## Escherichia coli K-12 membrane vesicles, sucrose gradient fraction 2 (near top) [1-380 of 760]

Total membrane vesicles from exponentially growing Escherichia coli K-12 MG1655 were separated on a sucrose density gradient and collected in 1 ml steps from the top. Inner membrane vesicles are lighter and float higher, while the denser, lipopolysaccharide-rich outer membrane settles lower. This is the second fraction from the top, the lightest one analysed.

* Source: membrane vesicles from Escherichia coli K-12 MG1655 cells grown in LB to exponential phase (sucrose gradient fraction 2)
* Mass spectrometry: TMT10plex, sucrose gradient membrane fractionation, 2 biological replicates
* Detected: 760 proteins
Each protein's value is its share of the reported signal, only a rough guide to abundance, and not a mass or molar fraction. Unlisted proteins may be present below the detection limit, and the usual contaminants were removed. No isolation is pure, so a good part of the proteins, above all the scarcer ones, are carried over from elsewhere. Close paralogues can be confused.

atpA (ATP synthase subunit alpha): 29000 ppm, known location: cell inner membrane; groEL (Chaperonin GroEL): 26000 ppm, known location: cytoplasm; adhE (Bifunctional aldehyde-alcohol dehydrogenase AdhE): 15000 ppm; rpoB (DNA-directed RNA polymerase subunit beta): 14000 ppm; rpoC (DNA-directed RNA polymerase subunit beta'): 14000 ppm; atpD (ATP synthase subunit beta): 13000 ppm, known location: cell inner membrane; pnp (Polyribonucleotide nucleotidyltransferase): 8200 ppm, known location: cytoplasm; atpG (ATP synthase gamma chain): 8000 ppm, known location: cell inner membrane; rpsA (Small ribosomal subunit protein bS1): 7800 ppm, known location: cytoplasm; sucA (2-oxoglutarate dehydrogenase E1 component): 6900 ppm; secA (Protein translocase subunit SecA): 6800 ppm, known location: cell inner membrane and cytoplasm; rpsD (Small ribosomal subunit protein uS4): 6300 ppm; sucB (Dihydrolipoyllysine-residue succinyltransferase component of 2-oxoglutarate dehydrogenase complex): 5700 ppm; rne (Ribonuclease E): 5600 ppm, known location: cytoplasm and cell inner membrane; nuoG (NADH-quinone oxidoreductase subunit G): 5400 ppm, known location: cytoplasm and cell inner membrane; glnA (Glutamine synthetase): 5100 ppm, known location: cytoplasm; glpD (Aerobic glycerol-3-phosphate dehydrogenase): 5000 ppm, known location: cytoplasm; secD (Protein translocase subunit SecD): 4900 ppm, known location: cell inner membrane; rpsG (Small ribosomal subunit protein uS7): 4900 ppm; pepA (Cytosol aminopeptidase): 4700 ppm; rplC (Large ribosomal subunit protein uL3): 4600 ppm; rhlB (ATP-dependent RNA helicase RhlB): 4500 ppm, known location: cytoplasm; rplB (Large ribosomal subunit protein uL2): 4400 ppm; ndh (Type II NADH:quinone oxidoreductase): 4300 ppm, known location: cell inner membrane; nuoC (NADH-quinone oxidoreductase subunit C/D): 4200 ppm, known location: cytoplasm and cell inner membrane.
rpsM (Small ribosomal subunit protein uS13): 4100 ppm; rpsE (Small ribosomal subunit protein uS5): 4100 ppm; rplA (Large ribosomal subunit protein uL1): 4000 ppm; rpsC (Small ribosomal subunit protein uS3): 3900 ppm; rpoA (DNA-directed RNA polymerase subunit alpha): 3600 ppm; dld (Quinone-dependent D-lactate dehydrogenase): 3500 ppm, known location: cell inner membrane; deaD (ATP-dependent RNA helicase DeaD): 3400 ppm, known location: cytoplasm; rplI (Large ribosomal subunit protein bL9): 3300 ppm; pspA (Phage shock protein A): 3300 ppm, known location: cytoplasm and cell inner membrane; malP (Maltodextrin phosphorylase): 3300 ppm; rpsH (Small ribosomal subunit protein uS8): 3100 ppm; dnaK (Chaperone protein DnaK): 3000 ppm, known location: cytoplasm and cell inner membrane; dacA (D-alanyl-D-alanine carboxypeptidase DacA): 2900 ppm, known location: cell inner membrane; cydA (Cytochrome bd-I ubiquinol oxidase subunit 1): 2900 ppm, known location: cell inner membrane; rho (Transcription termination factor Rho): 2800 ppm; parC (DNA topoisomerase 4 subunit A): 2700 ppm, known location: cell membrane; msbA (ATP-dependent lipid A-core flippase): 2700 ppm, known location: cell inner membrane; ptsG (PTS system glucose-specific EIICB component): 2700 ppm, known location: cell inner membrane; mgtA (Magnesium-transporting ATPase, P-type 1): 2700 ppm, known location: cell inner membrane; mukB (Chromosome partition protein MukB): 2600 ppm, known location: cytoplasm and nucleoid; wbbI (Beta-1,6-galactofuranosyltransferase WbbI): 2600 ppm, known location: cytoplasm; guaB (Inosine-5'-monophosphate dehydrogenase): 2600 ppm; nuoF (NADH-quinone oxidoreductase subunit F): 2500 ppm; mscK (Mechanosensitive channel MscK): 2500 ppm, known location: cell inner membrane; sdaC (Serine transporter SdaC): 2500 ppm, known location: cell inner membrane.
ffh (Signal recognition particle protein): 2500 ppm, known location: cytoplasm; fruA (PTS system fructose-specific EIIB'BC component): 2500 ppm, known location: cell inner membrane; nuoI (NADH-quinone oxidoreductase subunit I): 2400 ppm, known location: cell inner membrane; accD (Acetyl-coenzyme A carboxylase carboxyl transferase subunit beta): 2400 ppm, known location: cytoplasm; mdoG (Glucans biosynthesis protein G): 2400 ppm, known location: periplasm; rplT (Large ribosomal subunit protein bL20): 2300 ppm; gyrB (DNA gyrase subunit B): 2300 ppm, known location: cytoplasm; rplQ (Large ribosomal subunit protein bL17): 2300 ppm; mdoH (Glucans biosynthesis glucosyltransferase H): 2300 ppm, known location: cell inner membrane; potA (Spermidine/putrescine import ATP-binding protein PotA): 2200 ppm, known location: cell inner membrane; dadA (D-amino acid dehydrogenase): 2200 ppm, known location: cell inner membrane; lon (Lon protease): 2100 ppm, known location: cytoplasm; dmsA (Dimethyl sulfoxide reductase DmsA): 2100 ppm, known location: cell membrane; btsT (Pyruvate/proton symporter BtsT): 2100 ppm, known location: cell inner membrane; yfhM (Alpha-2-macroglobulin): 2100 ppm, known location: cell inner membrane; ftsY (Signal recognition particle receptor FtsY): 2100 ppm, known location: cell inner membrane and cytoplasm; rnr (Ribonuclease R): 2100 ppm, known location: cytoplasm; accA (Acetyl-coenzyme A carboxylase carboxyl transferase subunit alpha): 2000 ppm, known location: cytoplasm; mdoB (Phosphoglycerol transferase I): 2000 ppm, known location: cell inner membrane; dnaA (Chromosomal replication initiator protein DnaA): 2000 ppm, known location: cytoplasm and nucleoid; sohB (Probable protease SohB): 1900 ppm, known location: cell inner membrane; atpC (ATP synthase epsilon chain): 1900 ppm, known location: cell inner membrane; secY (Protein translocase subunit SecY): 1900 ppm, known location: cell inner membrane; cyoB (Cytochrome bo(3) ubiquinol oxidase subunit 1): 1900 ppm, known location: cell inner membrane; yqjD (Uncharacterized protein YqjD): 1900 ppm, known location: cell inner membrane.
rplJ (Large ribosomal subunit protein uL10): 1800 ppm; crp (DNA-binding transcriptional dual regulator CRP): 1800 ppm; rpsR (Small ribosomal subunit protein bS18): 1800 ppm; fruB (Multiphosphoryl transfer protein): 1800 ppm, known location: cytoplasm; mglA (Galactose/methyl galactoside import ATP-binding protein MglA): 1800 ppm, known location: cell inner membrane; rpoD (RNA polymerase sigma factor RpoD): 1700 ppm, known location: cytoplasm; rsxC (Ion-translocating oxidoreductase complex subunit C): 1700 ppm, known location: cell inner membrane; rpsI (Small ribosomal subunit protein uS9): 1700 ppm; yfiF (Uncharacterized tRNA/rRNA methyltransferase YfiF): 1700 ppm; malK (Maltose/maltodextrin import ATP-binding protein MalK): 1700 ppm, known location: cell inner membrane; glpT (Glycerol-3-phosphate transporter): 1700 ppm, known location: cell inner membrane; manZ (PTS system mannose-specific EIID component): 1600 ppm, known location: cell inner membrane; pflB (Formate acetyltransferase 1): 1600 ppm, known location: cytoplasm; rpsO (Small ribosomal subunit protein uS15): 1600 ppm; gadC (Glutamate/gamma-aminobutyrate antiporter): 1600 ppm, known location: cell inner membrane; gyrA (DNA gyrase subunit A): 1600 ppm, known location: cytoplasm; hrpA (ATP-dependent RNA helicase HrpA): 1600 ppm; rplP (Large ribosomal subunit protein uL16): 1600 ppm; yadG (Uncharacterized ABC transporter ATP-binding protein YadG): 1600 ppm; waaU (Putative lipopolysaccharide heptosyltransferase 4): 1500 ppm; dnaJ (Chaperone protein DnaJ): 1500 ppm, known location: cytoplasm; rlmL (Ribosomal RNA large subunit methyltransferase K/L): 1400 ppm, known location: cytoplasm; mltG (Endolytic murein transglycosylase): 1400 ppm, known location: cell inner membrane; rluB (Ribosomal large subunit pseudouridine synthase B): 1400 ppm; rbsA (Ribose import ATP-binding protein RbsA): 1400 ppm, known location: cell inner membrane.
copA (Copper-exporting P-type ATPase): 1400 ppm, known location: cell inner membrane and cytoplasm; gatY (D-tagatose-1,6-bisphosphate aldolase subunit GatY): 1400 ppm; pitA (Low-affinity inorganic phosphate transporter PitA): 1400 ppm, known location: cell inner membrane; topA (DNA topoisomerase 1): 1300 ppm; hdeD (Protein HdeD): 1300 ppm, known location: cell inner membrane; mscM (Miniconductance mechanosensitive channel MscM): 1300 ppm, known location: cell inner membrane; degP (Periplasmic serine endoprotease DegP): 1300 ppm, known location: cell inner membrane; cadA (Inducible lysine decarboxylase): 1300 ppm, known location: cytoplasm; suhB (Nus factor SuhB): 1300 ppm, known location: cytoplasm; yhgF (Protein YhgF): 1300 ppm; rluC (Ribosomal large subunit pseudouridine synthase C): 1300 ppm; cydD (Glutathione/L-cysteine transport system ATP-binding/permease protein CydD): 1300 ppm, known location: cell inner membrane; nirB (Nitrite reductase (NADH) large subunit): 1300 ppm; rplR (Large ribosomal subunit protein uL18): 1200 ppm; metK (S-adenosylmethionine synthase): 1200 ppm, known location: cytoplasm; rpsF (Small ribosomal subunit protein bS6): 1200 ppm; fruK (1-phosphofructokinase): 1200 ppm; yghJ (Putative lipoprotein AcfD homolog): 1200 ppm, known location: cell inner membrane; gapA (Glyceraldehyde-3-phosphate dehydrogenase A): 1200 ppm, known location: cytoplasm; pssA (CDP-diacylglycerol--serine O-phosphatidyltransferase PssA): 1200 ppm, known location: cytoplasm and cell inner membrane; mtlA (PTS system mannitol-specific EIICBA component): 1200 ppm, known location: cell inner membrane; srmB (ATP-dependent RNA helicase SrmB): 1100 ppm, known location: cytoplasm; nupC (Nucleoside permease NupC): 1100 ppm, known location: cell inner membrane; rplS (Large ribosomal subunit protein bL19): 1100 ppm; secF (Protein translocase subunit SecF): 1100 ppm, known location: cell inner membrane.
lptG (Lipopolysaccharide export system permease protein LptG): 1100 ppm, known location: cell inner membrane; oppC (Oligopeptide transport system permease protein OppC): 1100 ppm, known location: cell inner membrane; ybjX (Uncharacterized protein YbjX): 1100 ppm; infC (Translation initiation factor IF-3): 1100 ppm, known location: cytoplasm; katG (Catalase-peroxidase): 1100 ppm; rlmN (Dual-specificity RNA methyltransferase RlmN): 1000 ppm, known location: cytoplasm; atpB (ATP synthase subunit a): 1000 ppm, known location: cell inner membrane; glpA (Anaerobic glycerol-3-phosphate dehydrogenase subunit A): 1000 ppm, known location: cell inner membrane; pcnB (Poly(A) polymerase I): 1000 ppm, known location: cytoplasm and cell inner membrane; ycbZ (Putative Lon protease homolog): 1000 ppm; rhlE (ATP-dependent RNA helicase RhlE): 990 ppm, known location: cytoplasm; ppk (Polyphosphate kinase): 970 ppm, known location: cell membrane; proB (Glutamate 5-kinase): 970 ppm, known location: cytoplasm; rpsQ (Small ribosomal subunit protein uS17): 970 ppm; waaQ (Lipopolysaccharide heptosyltransferase 3): 960 ppm; ubiE (Ubiquinone/menaquinone biosynthesis C-methyltransferase UbiE): 960 ppm, known location: cytoplasm; yfdI (Uncharacterized protein YfdI): 950 ppm, known location: cell membrane; rplX (Large ribosomal subunit protein uL24): 940 ppm; proQ (RNA chaperone ProQ): 940 ppm, known location: cytoplasm; feoB (Fe(2+) transporter FeoB): 930 ppm, known location: cell inner membrane; waaJ (Lipopolysaccharide 1,2-glucosyltransferase): 920 ppm, known location: cell inner membrane; proP (Proline/betaine transporter): 920 ppm, known location: cell inner membrane; malT (HTH-type transcriptional regulator MalT): 910 ppm; fabZ (3-hydroxyacyl-[acyl-carrier-protein] dehydratase FabZ): 870 ppm, known location: cytoplasm; rplU (Large ribosomal subunit protein bL21): 870 ppm.
waaC (Lipopolysaccharide heptosyltransferase 1): 860 ppm, known location: cell inner membrane; glpC (Anaerobic glycerol-3-phosphate dehydrogenase subunit C): 850 ppm, known location: cell inner membrane; waaY (Lipopolysaccharide core heptose(II) kinase WaaY): 850 ppm; lhgD (L-2-hydroxyglutarate dehydrogenase): 850 ppm, known location: cell inner membrane; malF (Maltose/maltodextrin transport system permease protein MalF): 830 ppm, known location: cell inner membrane; mlc (DNA-binding transcriptional repressor Mlc): 810 ppm, known location: cytoplasm; rseP (Regulator of sigma-E protease RseP): 810 ppm, known location: cell inner membrane; glnS (Glutamine--tRNA ligase): 810 ppm, known location: cytoplasm; srlE (PTS system glucitol/sorbitol-specific EIIB component): 810 ppm, known location: cell inner membrane; fadJ (Fatty acid oxidation complex subunit alpha): 800 ppm, known location: cytoplasm; waaP (Lipopolysaccharide core heptose(I) kinase WaaP): 800 ppm; lptB (Lipopolysaccharide export system ATP-binding protein LptB): 800 ppm, known location: cytoplasm and cell inner membrane; dtpA (Dipeptide and tripeptide permease A): 780 ppm, known location: cell inner membrane; tolB (Tol-Pal system protein TolB): 770 ppm, known location: periplasm; glmM (Phosphoglucosamine mutase): 770 ppm; yqeG (Inner membrane transport protein YqeG): 760 ppm, known location: cell inner membrane; pheT (Phenylalanine--tRNA ligase beta subunit): 760 ppm, known location: cytoplasm; wbbJ (Putative lipopolysaccharide biosynthesis O-acetyl transferase WbbJ): 760 ppm; uvrA (UvrABC system protein A): 760 ppm, known location: cytoplasm; wecF (TDP-N-acetylfucosamine:lipid II N-acetylfucosaminyltransferase): 760 ppm, known location: cell inner membrane; narX (Nitrate/nitrite sensor protein NarX): 750 ppm, known location: cell inner membrane; mqo (Malate:quinone oxidoreductase): 750 ppm; sufC (Probable ATP-dependent transporter SufC): 730 ppm, known location: cytoplasm; murG (UDP-N-acetylglucosamine--N-acetylmuramyl-(pentapeptide) pyrophosphoryl-undecaprenol N-acetylglucosamine transferase): 730 ppm, known location: cell inner membrane; nusB (Transcription antitermination protein NusB): 730 ppm.
dppD (Dipeptide transport ATP-binding protein DppD): 730 ppm, known location: cell inner membrane; mnmG (tRNA uridine 5-carboxymethylaminomethyl modification enzyme MnmG): 720 ppm, known location: cytoplasm; proV (Glycine betaine/proline betaine transport system ATP-binding protein ProV): 720 ppm, known location: cell inner membrane; waaZ (Probable 3-deoxy-manno-octulosonic acid transferase): 710 ppm, known location: cytoplasm; trkA (Trk system potassium uptake protein TrkA): 710 ppm, known location: cell inner membrane; ttcA (tRNA-cytidine(32) 2-sulfurtransferase): 710 ppm, known location: cytoplasm; dctA (Aerobic C4-dicarboxylate transport protein): 700 ppm, known location: cell inner membrane; lolD (Lipoprotein-releasing system ATP-binding protein LolD): 700 ppm, known location: cell inner membrane; rpsU (Small ribosomal subunit protein bS21): 700 ppm; waaA (3-deoxy-D-manno-octulosonic acid transferase): 690 ppm, known location: cell inner membrane; apbE (FAD:protein FMN transferase): 690 ppm, known location: cell inner membrane; ompR (DNA-binding dual transcriptional regulator OmpR): 690 ppm, known location: cytoplasm; yfdH (Prophage bactoprenol glucosyl transferase homolog): 690 ppm, known location: cell inner membrane; dxs (1-deoxy-D-xylulose-5-phosphate synthase): 680 ppm; maeB (NADP-dependent malic enzyme): 670 ppm; ubiA (4-hydroxybenzoate octaprenyltransferase): 670 ppm, known location: cell inner membrane; malQ (4-alpha-glucanotransferase): 670 ppm, known location: cytoplasm; ppc (Phosphoenolpyruvate carboxylase): 660 ppm; gatC (PTS system galactitol-specific EIIC component): 660 ppm, known location: cell inner membrane; gntT (High-affinity gluconate transporter): 650 ppm, known location: cell inner membrane; corA (Magnesium transport protein CorA): 640 ppm, known location: cell inner membrane; yjbB (Putative inorganic phosphate export protein YjbB): 630 ppm, known location: cell inner membrane; rnc (Ribonuclease 3): 630 ppm, known location: cytoplasm; smpB (SsrA-binding protein): 620 ppm, known location: cytoplasm; mscL (Large-conductance mechanosensitive channel): 620 ppm, known location: cell inner membrane.
fadI (3-ketoacyl-CoA thiolase FadI): 620 ppm, known location: cytoplasm; tyrR (HTH-type transcriptional regulatory protein TyrR): 610 ppm, known location: cytoplasm; sdhC (Succinate dehydrogenase cytochrome b556 subunit): 610 ppm, known location: cell inner membrane; arcA (Aerobic respiration control protein ArcA): 610 ppm, known location: cytoplasm; lptF (Lipopolysaccharide export system permease protein LptF): 600 ppm, known location: cell inner membrane; ygiB (UPF0441 protein YgiB): 600 ppm; wecA (Undecaprenyl-phosphate alpha-N-acetylglucosaminyl 1-phosphate transferase): 590 ppm, known location: cell inner membrane; ygiQ (UPF0313 protein YgiQ): 590 ppm; oppA (Periplasmic oligopeptide-binding protein OppA): 590 ppm, known location: periplasm; purL (Phosphoribosylformylglycinamidine synthase): 580 ppm, known location: cytoplasm; dsdX (D-serine transporter DsdX): 580 ppm, known location: cell inner membrane; ileS (Isoleucine--tRNA ligase): 570 ppm, known location: cytoplasm; gltL (Glutamate/aspartate import ATP-binding protein GltL): 570 ppm, known location: cell inner membrane; pgsA (CDP-diacylglycerol--glycerol-3-phosphate 3-phosphatidyltransferase): 560 ppm, known location: cell inner membrane; moaB (Molybdenum cofactor biosynthesis protein B): 560 ppm; rlmI (Ribosomal RNA large subunit methyltransferase I): 560 ppm, known location: cytoplasm; tdcC (Threonine/serine transporter TdcC): 550 ppm, known location: cell inner membrane; spoT (Bifunctional (p)ppGpp synthase/hydrolase SpoT): 550 ppm, known location: cytoplasm; phoQ (Sensor protein PhoQ): 550 ppm, known location: cell inner membrane; lolE (Lipoprotein-releasing system transmembrane protein LolE): 550 ppm, known location: cell inner membrane; dcuS (Sensor histidine kinase DcuS): 540 ppm, known location: cell inner membrane; mdlA (Multidrug resistance-like ATP-binding protein MdlA): 540 ppm, known location: cell inner membrane; hns (DNA-binding protein H-NS): 540 ppm, known location: cytoplasm and nucleoid; rpsN (Small ribosomal subunit protein uS14): 540 ppm; putP (Sodium/proline symporter): 530 ppm, known location: cell inner membrane.
kefC (Glutathione-regulated potassium-efflux system protein KefC): 530 ppm, known location: cell inner membrane; trhP (tRNA hydroxylation protein P): 530 ppm; plsC (1-acyl-sn-glycerol-3-phosphate acyltransferase): 530 ppm, known location: cell inner membrane; lpxM (Lipid A biosynthesis myristoyltransferase): 530 ppm, known location: cell inner membrane; cstA (Peptide transporter CstA): 530 ppm, known location: cell inner membrane; yaeH (UPF0325 protein YaeH): 520 ppm; dcuA (C4-dicarboxylate transporter DcuA): 520 ppm, known location: cell inner membrane; dsbD (Thiol:disulfide interchange protein DsbD): 520 ppm, known location: cell inner membrane; rbbA (Ribosome-associated ATPase): 520 ppm, known location: cell inner membrane; pldB (Lysophospholipase L2): 520 ppm, known location: cell inner membrane; kdpD (Sensor protein KdpD): 520 ppm, known location: cell inner membrane; selB (Selenocysteine-specific elongation factor): 510 ppm, known location: cytoplasm; tdcE (PFL-like enzyme TdcE): 510 ppm, known location: cytoplasm; dppF (Dipeptide transport ATP-binding protein DppF): 510 ppm, known location: cell inner membrane; lpxH (UDP-2,3-diacylglucosamine hydrolase): 510 ppm, known location: cell inner membrane and cytoplasm; cpxA (Sensor histidine kinase CpxA): 510 ppm, known location: cell inner membrane; nlpA (Lipoprotein 28): 510 ppm, known location: cell inner membrane; yfjD (UPF0053 inner membrane protein YfjD): 500 ppm, known location: cell inner membrane; sapD (Putrescine export system ATP-binding protein SapD): 500 ppm, known location: cell inner membrane; lpxL (Lipid A biosynthesis lauroyltransferase): 490 ppm, known location: cell inner membrane; yegH (UPF0053 protein YegH): 490 ppm, known location: cell membrane; glnD (Bifunctional uridylyltransferase/uridylyl-removing enzyme): 490 ppm; relA (GTP pyrophosphokinase): 490 ppm; gltP (Proton/glutamate-aspartate symporter): 480 ppm, known location: cell inner membrane; nagC (DNA-binding transcriptional dual regulator NagC): 480 ppm.
rpsS (Small ribosomal subunit protein uS19): 480 ppm; fbaB (Fructose-bisphosphate aldolase class 1): 470 ppm, known location: cytoplasm; hflX (GTPase HflX): 470 ppm, known location: cytoplasm; ftsA (Cell division protein FtsA): 460 ppm, known location: cell inner membrane; mdtK (Multidrug resistance protein MdtK): 460 ppm, known location: cell inner membrane; fnr (Fumarate and nitrate reduction regulatory protein): 460 ppm, known location: cytoplasm; hupB (DNA-binding protein HU-beta): 460 ppm; cbpA (Curved DNA-binding protein): 450 ppm, known location: cytoplasm and nucleoid; thrP (Threonine/serine transporter ThrP): 450 ppm, known location: cell inner membrane; lysU (Lysine--tRNA ligase, heat inducible): 450 ppm, known location: cytoplasm; napA (Periplasmic nitrate reductase): 450 ppm, known location: periplasm; hupA (DNA-binding protein HU-alpha): 450 ppm, known location: cytoplasm and nucleoid; nuoL (NADH-quinone oxidoreductase subunit L): 450 ppm, known location: cell inner membrane; helD (DNA helicase IV): 450 ppm; proY (Proline-specific permease ProY): 440 ppm, known location: cell inner membrane; kgtP (Alpha-ketoglutarate permease): 440 ppm, known location: cell inner membrane; focA (Formate channel FocA): 430 ppm, known location: cell inner membrane; xseA (Exodeoxyribonuclease 7 large subunit): 430 ppm, known location: cytoplasm; map (Methionine aminopeptidase): 430 ppm; fdoI (Formate dehydrogenase, cytochrome b556(fdo) subunit): 430 ppm, known location: cell inner membrane; nhaB (Na(+)/H(+) antiporter NhaB): 430 ppm, known location: cell inner membrane; hsdR (Type I restriction enzyme EcoKI endonuclease subunit): 420 ppm; ycjN (Putative ABC transporter periplasmic-binding protein YcjN): 420 ppm, known location: periplasm; gsiA (Glutathione import ATP-binding protein GsiA): 420 ppm, known location: cell inner membrane; nuoH (NADH-quinone oxidoreductase subunit H): 410 ppm, known location: cell inner membrane.
dedA (Protein DedA): 410 ppm, known location: cell inner membrane; brnQ (Branched-chain amino acid permease BrnQ): 410 ppm, known location: cell inner membrane; tgt (Queuine tRNA-ribosyltransferase): 410 ppm; nanA (N-acetylneuraminate lyase): 410 ppm, known location: cytoplasm; hemA (Glutamyl-tRNA reductase): 410 ppm; rbsC (Ribose import permease protein RbsC): 400 ppm, known location: cell inner membrane; yrbL (Uncharacterized protein YrbL): 400 ppm; perM (Putative permease PerM): 400 ppm, known location: cell membrane; ihfA (Integration host factor subunit alpha): 400 ppm, known location: cytoplasm and nucleoid; narZ (Respiratory nitrate reductase 2 alpha chain): 400 ppm, known location: cell membrane; yedI (Inner membrane protein YedI): 400 ppm, known location: cell inner membrane; miaB (tRNA-2-methylthio-N(6)-dimethylallyladenosine synthase): 400 ppm, known location: cytoplasm; hemH (Ferrochelatase): 390 ppm, known location: cytoplasm; yccS (Inner membrane protein YccS): 390 ppm, known location: cell inner membrane; rep (ATP-dependent DNA helicase Rep): 390 ppm; pmbA (Metalloprotease PmbA): 390 ppm, known location: cytoplasm; rlmJ (Ribosomal RNA large subunit methyltransferase J): 390 ppm; lpxA (Acyl-[acyl-carrier-protein]--UDP-N-acetylglucosamine O-acyltransferase): 380 ppm, known location: cytoplasm; rapZ (RNase adapter protein RapZ): 380 ppm; galP (Galactose-proton symporter): 380 ppm, known location: cell inner membrane; ribF (Bifunctional riboflavin kinase/FMN adenylyltransferase): 380 ppm; nhaA (Na(+)/H(+) antiporter NhaA): 380 ppm, known location: cell inner membrane; rsmC (Ribosomal RNA small subunit methyltransferase C): 370 ppm, known location: cytoplasm; glf (UDP-galactopyranose mutase): 370 ppm; lpxK (Tetraacyldisaccharide 4'-kinase): 360 ppm.
cpxR (Transcriptional regulatory protein CpxR): 360 ppm, known location: cytoplasm; creA (Protein CreA): 360 ppm; dauA (C4-dicarboxylic acid transporter DauA): 360 ppm, known location: cell inner membrane; mdlB (Multidrug resistance-like ATP-binding protein MdlB): 360 ppm, known location: cell inner membrane; yajR (Inner membrane transport protein YajR): 350 ppm, known location: cell inner membrane; yjiN (Uncharacterized protein YjiN): 340 ppm, known location: cell membrane; lrp (Leucine-responsive regulatory protein): 340 ppm; yncE (Uncharacterized protein YncE): 340 ppm; ygiF (Inorganic triphosphatase): 340 ppm; nadR (Trifunctional NAD biosynthesis/regulator protein NadR): 340 ppm, known location: cell membrane and cytoplasm; yejF (Uncharacterized ABC transporter ATP-binding protein YejF): 330 ppm; ghxP (Guanine/hypoxanthine permease GhxP): 330 ppm, known location: cell inner membrane; potC (Spermidine/putrescine transport system permease protein PotC): 330 ppm, known location: cell inner membrane; ygaM (Uncharacterized protein YgaM): 330 ppm, known location: cell inner membrane; glpF (Glycerol uptake facilitator protein): 330 ppm, known location: cell inner membrane; cusS (Sensor histidine kinase CusS): 330 ppm, known location: cell inner membrane; nuoJ (NADH-quinone oxidoreductase subunit J): 330 ppm, known location: cell inner membrane; hsdS (Type I restriction enzyme EcoKI specificity subunit): 330 ppm; lpxT (Lipid A 1-diphosphate synthase): 320 ppm, known location: cell inner membrane; rnb (Exoribonuclease 2): 320 ppm, known location: cytoplasm; hisP (Histidine/lysine/arginine/ornithine transport ATP-binding protein HisP): 320 ppm, known location: cell inner membrane; ccmE (Cytochrome c-type biogenesis protein CcmE): 320 ppm, known location: cell inner membrane; tcdA (tRNA threonylcarbamoyladenosine dehydratase): 320 ppm, known location: membrane; infA (Translation initiation factor IF-1): 320 ppm, known location: cytoplasm; fadD (Long-chain-fatty-acid--CoA ligase): 310 ppm, known location: cell membrane.
pgi (Glucose-6-phosphate isomerase): 310 ppm, known location: cytoplasm; nirC (Nitrite transporter NirC): 310 ppm, known location: cell inner membrane; pykF (Pyruvate kinase I): 310 ppm; waaF (Lipopolysaccharide heptosyltransferase 2): 310 ppm; pbpG (D-alanyl-D-alanine endopeptidase): 310 ppm, known location: periplasm; yidE (Putative transport protein YidE): 310 ppm, known location: cell membrane; rlmE (Ribosomal RNA large subunit methyltransferase E): 300 ppm, known location: cytoplasm; modC (Molybdenum import ATP-binding protein ModC): 300 ppm, known location: cell inner membrane; yhbY (RNA-binding protein YhbY): 300 ppm, known location: cytoplasm; menA (1,4-dihydroxy-2-naphthoate octaprenyltransferase): 300 ppm, known location: cell inner membrane; ydjY (Uncharacterized protein YdjY): 300 ppm; hfq (RNA-binding protein Hfq): 300 ppm, known location: cytoplasm; cysG (Siroheme synthase): 300 ppm; aaaT (L-amino acid N-acetyltransferase AaaT): 290 ppm; waaL (O-antigen ligase): 290 ppm, known location: cell inner membrane; hybO (Hydrogenase-2 small chain): 290 ppm, known location: cell membrane and periplasm; ycjF (UPF0283 membrane protein YcjF): 290 ppm, known location: cell inner membrane; hexR (HTH-type transcriptional regulator HexR): 290 ppm; rnpA (Ribonuclease P protein component): 290 ppm; tdcD (Propionate kinase): 290 ppm; cadB (Cadaverine/lysine antiporter): 290 ppm, known location: cell inner membrane; speG (Spermidine N(1)-acetyltransferase): 290 ppm, known location: cytoplasm; yibL (Uncharacterized protein YibL): 290 ppm, known location: cytoplasm; insH1 (Transposase InsH for insertion sequence element IS5A): 280 ppm; uraA (Uracil permease): 280 ppm, known location: cell inner membrane.
gpr (L-glyceraldehyde 3-phosphate reductase): 280 ppm; nuoM (NADH-quinone oxidoreductase subunit M): 280 ppm, known location: cell inner membrane; cfa (Cyclopropane-fatty-acyl-phospholipid synthase): 280 ppm, known location: cytoplasm; yccA (Modulator of FtsH protease YccA): 280 ppm, known location: cell inner membrane; sapB (Putrescine export system permease protein SapB): 280 ppm, known location: cell inner membrane; ppx (Exopolyphosphatase): 280 ppm, known location: cell membrane; pdxH (Pyridoxine/pyridoxamine 5'-phosphate oxidase): 280 ppm; malX (PTS system maltose-specific EIICB component): 280 ppm, known location: cell inner membrane; aldA (Lactaldehyde dehydrogenase): 270 ppm; lpxB (Lipid-A-disaccharide synthase): 270 ppm; rlhA (23S rRNA 5-hydroxycytidine C2501 synthase): 270 ppm; uvrY (Response regulator UvrY): 270 ppm, known location: cytoplasm; radA (DNA repair protein RadA): 270 ppm; rluF (Dual-specificity RNA pseudouridine synthase RluF): 270 ppm; ubiK (Ubiquinone biosynthesis accessory factor UbiK): 260 ppm, known location: cytoplasm; ampG (Anhydromuropeptide permease): 260 ppm, known location: cell inner membrane; pdeB (Probable cyclic di-GMP phosphodiesterase PdeB): 260 ppm, known location: cell inner membrane; narK (Nitrate/nitrite antiporter NarK): 260 ppm, known location: cell inner membrane; rlmF (Ribosomal RNA large subunit methyltransferase F): 260 ppm, known location: cytoplasm; udk (Uridine kinase): 260 ppm, known location: cytoplasm; lacZ (Beta-galactosidase): 250 ppm; ycjX (Ras-like GTPase YcjX): 250 ppm; ynaI (Low conductance mechanosensitive channel YnaI): 250 ppm, known location: cell inner membrane; moaA (GTP 3',8-cyclase): 240 ppm; ybaK (Cys-tRNA(Pro)/Cys-tRNA(Cys) deacylase YbaK): 240 ppm, known location: cytoplasm.
ybbP (Uncharacterized ABC transporter permease YbbP): 240 ppm, known location: cell membrane; yaaA (DNA-binding and peroxide stress resistance protein YaaA): 240 ppm, known location: cytoplasm; dppC (Dipeptide transport system permease protein DppC): 240 ppm, known location: cell inner membrane; ugpC (sn-glycerol-3-phosphate import ATP-binding protein UgpC): 240 ppm, known location: cell inner membrane; pheS (Phenylalanine--tRNA ligase alpha subunit): 240 ppm, known location: cytoplasm.

Besides inner membrane ATP synthase, SecA and SecD and NADH dehydrogenases, this fraction near the top is rich in cytoplasmic proteins such as GroEL, AdhE and RNA polymerase. Ribonuclease E, polynucleotide phosphorylase and the helicase RhlB, components of the RNA degradosome that RNase E anchors to the inner membrane, all rank high. Outer membrane porins are not among the leading proteins.